Title: Danio rerio smarca2 – Probable global transcription activator SNF2L2 [ENSDARP00000041411]

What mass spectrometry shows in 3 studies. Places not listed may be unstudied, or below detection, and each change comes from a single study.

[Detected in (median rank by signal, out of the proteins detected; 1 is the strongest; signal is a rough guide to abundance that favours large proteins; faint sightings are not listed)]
• embryo | #1200 of 7700 (1 study)
• PAC2 cells | #3200 of 6400 (1 study)
• ventricle | #3300 of 5000 (1 study)
• atrium | #3600 of 5300 (1 study)